**Nucleoporin Nup37 (Nup37) in Mus musculus**

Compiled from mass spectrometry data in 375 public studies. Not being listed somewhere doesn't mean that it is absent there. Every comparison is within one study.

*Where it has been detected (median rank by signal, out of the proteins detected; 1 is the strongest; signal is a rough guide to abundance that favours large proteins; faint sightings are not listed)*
orthotopic ovarian tumor	rank 210 of 930 (1 study)
CLU177 cells	rank 760 of 4100 (1 study)
B16-F10 cells	rank 1100 of 7400 (1 study)
retinal progenitor cells	rank 920 of 4700 (1 study)
Y1 cells	rank 780 of 3400 (1 study)
pancreatic cancer organoids	rank 1100 of 5100 (1 study)
small cell lung cancer cells	rank 1200 of 5700 (1 study)
activated splenocytes	rank 1200 of 5000 (1 study)
posterior presomitic mesoderm	rank 1500 of 7400 (1 study)
spinal cord stem cell cultures	rank 1200 of 4900 (1 study)
spermatogonia	rank 1400 of 5900 (2 studies, 1300 to 1400)
immortalized bone marrow-derived macrophages	rank 1300 of 5100 (3 studies, 1200 to 2900)
anterior presomitic mesoderm	rank 1600 of 7500 (1 study)
gastruloids	rank 1300 of 5000 (1 study)
head	rank 1400 of 5800 (1 study)
N9 microglia	rank 1400 of 6300 (1 study)
somites	rank 1600 of 7500 (1 study)
hematopoietic progenitor cells	rank 1500 of 6600 (1 study)
mIMCD-3 cells	rank 1400 of 5100 (2 studies, 1300 to 1400)
CD8+ T cells	rank 1600 of 6700 (12 studies, middle half 1400 to 2200)
neuroblastoma tumor	rank 1800 of 8200 (2 studies, 1700 to 1900)
intestinal epithelial cells	rank 1700 of 7300 (1 study)
neocortex	rank 1500 of 5100 (1 study)
embryo	rank 1500 of 5400 (2 studies, 1100 to 1800)
kidney medullary cells	rank 1300 of 4200 (1 study)
CD4+ T cells	rank 1800 of 7100 (7 studies, 1100 to 2900)
preCFU-E bone marrow progenitors	rank 1400 of 4400 (1 study)
embryonic stem cells	rank 1500 of 4900 (25 studies, middle half 1200 to 1600)
BV-2 cells	rank 1700 of 6200 (3 studies, 1500 to 1800)
muscle satellite cells	rank 1100 of 2700 (1 study)
blood progenitor cells	rank 2000 of 8300 (1 study)
forebrain excitatory neurons	rank 1500 of 4700 (1 study)
splenic red pulp macrophages	rank 1800 of 6400 (1 study)
cytotoxic T cells	rank 1800 of 6600 (5 studies, 660 to 2200)
ML-1 cells	rank 1900 of 7000 (1 study)
neural progenitor cells	rank 1600 of 4600 (2 studies, 1500 to 1600)
T-cell blasts	rank 1500 of 4100 (1 study)
bone marrow pro/pre-B cells	rank 1500 of 4200 (1 study)
mammary tumor cells	rank 1200 of 2700 (1 study)
embryonic fibroblasts	rank 1900 of 6400 (21 studies, middle half 1400 to 2400)
embryo head	rank 2000 of 7400 (1 study)
ovary	rank 2000 of 6900 (2 studies, 1600 to 2400)
iKras PDAC cells	rank 1700 of 5100 (1 study)
spermatocytes	rank 2000 of 7000 (1 study)
primary myoblasts	rank 1700 of 5000 (2 studies, 1300 to 2100)
Hepa 1-6 cells	rank 1900 of 6100 (2 studies, 1500 to 2300)
fibroblasts	rank 2000 of 6400 (2 studies, 1400 to 2500)
neural stem cells	rank 1600 of 4000 (3 studies, 1100 to 1600)
pre-B cells	rank 1400 of 3000 (2 studies, 1200 to 1500)
NIH-3T3 cells	rank 1700 of 4600 (6 studies, 1000 to 2400)
8-cell embryo	rank 1200 of 2400 (1 study)
spleen T cells	rank 1500 of 3300 (1 study)
inhibitory forebrain neurons	rank 1600 of 3800 (1 study)
Th2 cells	rank 2200 of 7200 (2 studies, 2000 to 2400)
hepatoma cells	rank 2400 of 8600 (1 study)
pluripotent stem cells	rank 2200 of 7000 (1 study)
B cells	rank 2100 of 6800 (2 studies, 2000 to 2200)
lung neutrophils	rank 1700 of 4000 (2 studies, 1400 to 1900)
2-cell embryo	rank 1200 of 2200 (1 study)
microglia	rank 2100 of 6100 (8 studies, middle half 1600 to 2200)
T cells	rank 2100 of 6100 (3 studies, 1900 to 2600)
lymph node T cells	rank 2200 of 7000 (1 study)
MEF cells	rank 1900 of 5100 (1 study)
pancreatic cancer cells	rank 2200 of 7100 (1 study)
Neuro-2a cells	rank 2200 of 6900 (3 studies, 2100 to 2400)
Hoxb8 progenitor cells	rank 1800 of 4800 (1 study)
spinal cord macrophages	rank 2500 of 8400 (1 study)
NSC-34 cells	rank 2200 of 6300 (1 study)
spleen B cells	rank 2100 of 5900 (2 studies, 2100 to 2200)
cerebral microvessels	rank 1300 of 2300 (1 study)
IMG microglial cells	rank 2400 of 7700 (2 studies, 2200 to 2700)
4-cell embryo	rank 1300 of 2000 (1 study)
RAW264.7 cells	rank 2000 of 5300 (3 studies, 2000 to 3300)
preMegE bone marrow progenitors	rank 1800 of 4200 (1 study)
1-cell embryo	rank 1400 of 2500 (1 study)
podocytes	rank 2400 of 7400 (1 study)
adipose tissue	rank 2300 of 6500 (1 study)
thymus	rank 2500 of 7900 (2 studies, 2500 to 2600)
bEnd.3 cells	rank 2100 of 5300 (2 studies, 1200 to 3000)
AML cells	rank 2200 of 5600 (1 study)
activated B cells	rank 2600 of 7800 (2 studies, 2400 to 2700)
CT26 cells	rank 1300 of 2100 (1 study)
lung adenocarcinoma cells	rank 2200 of 5500 (1 study)
tenocytes	rank 2300 of 6200 (1 study)
LLC cells	rank 2200 of 5500 (1 study)
small intestine epithelium	rank 1900 of 4200 (2 studies)
Hoxb8-FL cells	rank 1500 of 2600 (1 study)
lung fibroblasts	rank 2500 of 7100 (1 study)
marginal zone B cells	rank 2100 of 4900 (1 study)
splenic marginal zone B cells	rank 2100 of 4900 (1 study)
Ba/F3 cells	rank 2100 of 4900 (3 studies, 1600 to 3400)
morula	rank 1700 of 3300 (1 study)
immortalized macrophages	rank 2100 of 4900 (1 study)
B16 cells	rank 2300 of 5600 (1 study)
round spermatids	rank 2400 of 6100 (2 studies, 1900 to 2900)
CGR8 cells	rank 2400 of 6000 (1 study)
lineage-negative bone marrow cells	rank 2000 of 4000 (1 study)
GT1-7 cells	rank 2000 of 4200 (1 study)
lens fiber cells	rank 1500 of 2400 (1 study)
MII oocytes	rank 2000 of 3800 (2 studies, 1200 to 2700)
C2C12 cells	rank 2500 of 6100 (2 studies, 2100 to 2900)
skin fibroblasts	rank 2400 of 5400 (1 study)
cultured microglia	rank 2800 of 7000 (1 study)
MIN6 cells	rank 3000 of 8300 (1 study)
lymph node fibroblastic reticular cells	rank 1800 of 2800 (1 study)
LM3 cells	rank 2500 of 5800 (1 study)
alveolar type 2 cells	rank 2000 of 3700 (1 study)
MutuDC cells	rank 2700 of 6400 (1 study)
muscle stem cells	rank 2600 of 5900 (2 studies, 2200 to 2900)
spleen	rank 3000 of 8100 (7 studies, 2200 to 4100)
peritoneal exudate cells	rank 2300 of 4700 (1 study)
naive CD8+ T cells	rank 2300 of 4700 (2 studies, 2300 to 2400)
peritoneal macrophages	rank 2800 of 6800 (1 study)
bone marrow-derived macrophages	rank 2700 of 6300 (6 studies, 2000 to 3900)
RAW264.7 cells (Mus musculus with Streptococcus suis)	rank 1800 of 2800 (1 study)
pancreatic epithelial cells	rank 2500 of 5400 (1 study)
neural retina	rank 2700 of 6200 (2 studies, 2600 to 2800)
forebrain	rank 3000 of 7600 (1 study)
Th17 cells	rank 2400 of 4600 (2 studies, 1700 to 3000)
blastocyst	rank 2300 of 4300 (2 studies, 2200 to 2400)
colon epithelial cells	rank 2600 of 5800 (4 studies, 2000 to 3400)
NCU10K cells	rank 2100 of 3600 (1 study)
cortical thymic epithelial cells	rank 1900 of 2900 (1 study)
spinal cord neural stem cells	rank 2600 of 5400 (1 study)
testis	rank 2900 of 6600 (6 studies, 830 to 3300)
embryonic cerebral cortex	rank 2800 of 6200 (2 studies, 2200 to 3400)
full-grown oocytes	rank 2200 of 3800 (2 studies, 2100 to 2400)
liver sinusoidal endothelial cells	rank 2900 of 6500 (1 study)
Pfa1 cells	rank 2300 of 4100 (1 study)
oocytes	rank 2200 of 3700 (3 studies, 1700 to 2300)
bone marrow neutrophils	rank 2300 of 3800 (2 studies, 1600 to 2900)
subcutaneous adipose tissue	rank 2900 of 6200 (2 studies, 2200 to 3600)
J774A.1 cells	rank 2900 of 5900 (1 study)
Hoxb8-derived neutrophils	rank 2300 of 3900 (1 study)
jejunum	rank 3100 of 6700 (2 studies, 1900 to 4300)
gastric epithelial cells	rank 2500 of 4400 (1 study)
brain endothelial cells	rank 2800 of 5500 (3 studies, 350 to 3300)
glomerular endothelial cells	rank 2400 of 4000 (1 study)
naive CD4+ T cells	rank 2300 of 3800 (1 study)
visceral adipose tissue	rank 3000 of 6400 (2 studies, 2400 to 3600)
colon epithelium (Mus musculus with Citrobacter rodentium)	rank 3000 of 6300 (1 study)
kidney glomerulus	rank 3600 of 8800 (1 study)
AML12 cells	rank 2400 of 4100 (3 studies, 1700 to 3500)
dentate gyrus granule cell layer	rank 2300 of 3700 (1 study)
pancreatic islets	rank 3500 of 8400 (3 studies, 1800 to 3800)
colon	rank 3600 of 8800 (3 studies, 2900 to 4200)
pericytes	rank 2700 of 5000 (1 study)
large intestine	rank 3300 of 7300 (1 study)
preosteoclasts	rank 2900 of 5600 (1 study)
blood basophils	rank 2300 of 3700 (1 study)
peritoneal mast cells	rank 2600 of 4700 (1 study)
cortical astrocytes	rank 3100 of 6500 (1 study)
γδT17 cells	rank 3000 of 6100 (1 study)
intestinal organoids	rank 2800 of 5300 (2 studies, 2000 to 3600)
bone marrow	rank 3400 of 7600 (2 studies, 3200 to 3600)
cardiac outflow tract	rank 3100 of 6200 (1 study)
fetal liver HSPCs	rank 2400 of 3800 (1 study)
KP-1 cells	rank 2400 of 3600 (1 study)
lung	rank 3400 of 7400 (8 studies, middle half 2900 to 4100)
gonadal adipose tissue	rank 3200 of 6400 (1 study)
astrocytes	rank 3300 of 6800 (2 studies, 2100 to 4500)
cortical neurons	rank 3100 of 6000 (3 studies, 2700 to 3600)
calvarial osteoblasts	rank 2800 of 4800 (1 study)
osteoclasts	rank 2400 of 3400 (1 study)
colon (Mus musculus with Citrobacter rodentium)	rank 2800 of 4700 (1 study)
KPK cells	rank 2500 of 3700 (1 study)
cancer-associated fibroblasts	rank 3100 of 5500 (1 study)
diaphragm	rank 3200 of 6100 (1 study)
heart	rank 3200 of 5900 (3 studies, 540 to 3600)
thoracic aorta	rank 3700 of 7900 (1 study)
macrophages	rank 3100 of 5500 (2 studies, 2400 to 3700)
right atrium	rank 3100 of 5500 (1 study)
BMA3.1A7 cells	rank 3100 of 5500 (1 study)
hepatocytes	rank 3500 of 7100 (2 studies, 3100 to 3900)
mini-oocytes	rank 3300 of 6000 (1 study)
liver-recruited macrophages	rank 2900 of 4600 (1 study)
liver	rank 3500 of 6600 (24 studies, middle half 3300 to 3900)
cerebral cortex	rank 3600 of 6900 (6 studies, 1900 to 4900)
MH22a cells	rank 3500 of 6300 (1 study)
kidney	rank 3600 of 6600 (11 studies, middle half 2700 to 3900)
heart left ventricle	rank 3200 of 5100 (1 study)
retina	rank 3500 of 6100 (3 studies, 3400 to 4000)
intestine	rank 3500 of 6200 (2 studies, 3100 to 3900)
small intestine	rank 3800 of 6900 (1 study)
paw skin	rank 3800 of 6900 (2 studies, 3400 to 4200)
bone marrow inflammatory monocytes	rank 3700 of 6700 (1 study)
pancreas	rank 4000 of 7400 (2 studies, 3900 to 4100)
brown adipose tissue	rank 3600 of 6100 (3 studies, 2400 to 3700)
left atrium	rank 3500 of 5500 (1 study)
C2C12 myotubes	rank 3500 of 5400 (2 studies, 2300 to 4600)
stomach	rank 4200 of 7700 (3 studies, 3700 to 5300)
subcutaneous white adipose tissue	rank 4100 of 7100 (2 studies, 3500 to 4700)
skeletal muscle	rank 4200 of 7500 (2 studies, 4200 to 4300)
glomeruli	rank 5000 of 9700 (1 study)
cerebellum	rank 4100 of 6600 (5 studies, 3600 to 4200)
dorsal root ganglion	rank 4800 of 8800 (2 studies, 4400 to 5300)
epididymal white adipose tissue	rank 4200 of 6200 (3 studies, 3000 to 4200)
brain	rank 4400 of 6900 (11 studies, middle half 3000 to 4500)
sciatic nerve	rank 4500 of 7100 (2 studies, 4300 to 4600)
kidney tubules	rank 4300 of 6600 (1 study)
blood myeloid cells	rank 4200 of 6000 (1 study)
thalamus	rank 5100 of 8800 (1 study)
hypothalamus	rank 4500 of 6700 (2 studies, 4400 to 4500)
hippocampus	rank 4600 of 7000 (6 studies, 2000 to 5000)
primary neurons	rank 5600 of 9200 (1 study)
striatum	rank 6100 of 8800 (1 study)

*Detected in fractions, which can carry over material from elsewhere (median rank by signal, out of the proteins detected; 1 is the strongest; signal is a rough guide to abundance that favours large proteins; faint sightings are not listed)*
brain, pericentric heterochromatin	rank 270 of 2800 (1 study)
liver, pericentric heterochromatin	rank 290 of 2100 (1 study)
liver, nucleus	rank 360 of 2800 (1 study)
T-cell blasts, exosomes	rank 470 of 3100 (1 study)
C2C12 cells, nucleus	rank 720 of 5800 (1 study)
T-cell blasts, T-cell immunological synaptosomes	rank 580 of 3300 (1 study)
forebrain excitatory neurons, nucleus	rank 480 of 2100 (1 study)
brain, nucleus	rank 580 of 3100 (1 study)
pluripotent stem cells, chromatin	rank 820 of 5600 (1 study)
embryonic stem cells, nucleus	rank 810 of 4900 (2 studies, 800 to 820)
leptotene/zygotene spermatocytes, chromatin	rank 480 of 1700 (1 study)
embryonic stem cells, nuclear extract	rank 730 of 3800 (1 study)
mesothelial cells, membranes	rank 1100 of 6000 (1 study)
hepatic stellate cells, membranes	rank 910 of 3900 (1 study)
embryonic stem cells, chromatin	rank 920 of 3900 (4 studies, 290 to 1100)
stem cells, chromatin	rank 1100 of 4300 (1 study)
early differentiated embryonic stem cells, chromatin	rank 1100 of 4200 (1 study)
small intestinal epithelial cells, membranes	rank 1500 of 6400 (1 study)
liver, nuclear extract	rank 1700 of 6500 (1 study)
bone marrow, membranes	rank 2300 of 8900 (1 study)
kidney, nuclear extract	rank 2100 of 7200 (1 study)
brain microvessels, microvascular fragments	rank 2400 of 9100 (1 study)

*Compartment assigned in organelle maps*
nucleus, including nuclear pore complex	cortical neurons
nuclear pore complex/nuclear	primary neurons

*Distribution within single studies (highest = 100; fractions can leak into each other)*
microglia 100, BV-2 cells 63, cultured microglia 27
fractions of neural stem cells: nucleus 100, whole 43, cytosol 40

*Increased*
anti-IgM + anti-CD40 (40 h) vs naive [B cells purified from lymph nodes of adult C57BL/6 mice]: 1.5× (n=3)
anti-IgM + anti-CD40 + IL-4 (40 h) vs naive [B cells purified from lymph nodes of adult C57BL/6 mice]: 1.6× (n=3)
CYLD-deficient vs wild-type, day 3 of reprogramming [mouse embryonic fibroblasts and early iPSC colonies during reprogramming with Yamanaka factors]: 1.5× (n=3)
CYLD-deficient vs wild-type, day 4 of reprogramming [mouse embryonic fibroblasts and early iPSC colonies during reprogramming with Yamanaka factors]: 2× (n=3)
day 3 vs day 0 of reprogramming, wild-type [mouse embryonic fibroblasts and early iPSC colonies during reprogramming with Yamanaka factors]: 1.7× (n=3)
2iL to serum/LIF for 7 days vs 2iL [mouse E14Tg2a embryonic stem cells]: 1.5× (n=3)
heterozygous Chchd10 mutant knock-in vs wild type [heart tissue of mice]: 1.4× (n=4)
hepatocyte-specific Atg7 knockout vs control [cytoplasmic fraction of livers from 3-month-old C57BL/6 mice]: 2.9×
zygotene vs leptotene spermatocytes [sorted male germ cells from mouse testis]: 1.9× (n=3)

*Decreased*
trametinib plus nintedanib (3 days) vs untreated [secreted proteins in concentrated culture supernatant of mouse 9091 pancreatic cancer cells]: 2.1× (n=3)
Compound 27 Elovl1 inhibitor (7 days) vs vehicle [membrane fraction of bone marrow cells from INR leukemic mice co-cultured with bone marrow endothelial cells]: 1.7× (n=3)
Elp3 knockout vs control, both with 50 nM rapamycin [mouse EPP2 pancreatic cancer cells with doxycycline-induced Cas9]: 1.6× (n=5)
4 weeks vs 1 week of age [kidney of C57BL/6J mice]: 1.5× (n=10)
Slc33a1 knockout with empty vector vs Slc33a1 cDNA add-back [Slc33a1 knockout KPK mouse lung cancer cells]: 1.4× (n=3)
tirapazamine-resistant subline (kept in 5 µM tirapazamine) vs parental line [mouse MH22a hepatoma cells]: 1.3× (n=3)
4F mini-oocytes (day 21) vs in vivo fully grown oocytes [oocyte-like cells (mini-oocytes) induced in culture from mouse embryonic stem cells vs fully grown oocytes collected from ovaries of mice]: 1.6× (n=3)
P0 vs E17 [neocortex lysate of CD-1 mice]: 1.5× (n=3)
postnatal day 5 vs day 2 [oocytes isolated from mouse ovaries]: 1.7× (n=6)
ERK inhibitor (24 h) vs DMSO [primary myoblasts isolated from mouse gastrocnemius muscle and expanded in culture]: 1.6× (n=3)

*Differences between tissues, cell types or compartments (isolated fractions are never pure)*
brain capillary fraction vs whole brain lysate [Mus musculus]: 3.5× higher (n=4)
isolated brain endothelial cells vs full brain tissue [Mus musculus]: 4.1× higher (n=4)
kidney vs liver, ZT7 [Mus musculus nuclear extract]: 2.3× lower (n=3)
lung vs liver, ZT7 [Mus musculus nuclear extract]: 3.8× lower (n=3)
nucleus vs whole cell input [mouse neural stem cells]: 2.4× higher (n=4)
nucleus vs cytosol [mouse neural stem cells]: 2.5× higher (n=4)
podocytes vs endothelial cells [Mus musculus]: 1.6× lower (n=5)
preCFU-E vs preMegE, both wild type [Mus musculus]: 1.6× higher (n=3)
TIS vs parental cell lysate [Mus musculus T-cell blasts]: 6× higher (n=3)
exosomes vs parental cell lysate [Mus musculus T-cell blasts]: 9.8× higher (n=3)
TIS vs parental cell lysate [Mus musculus T-cell blasts]: 14× higher (n=3)
exosomes vs parental cell lysate [Mus musculus T-cell blasts]: 1.9× higher (n=3)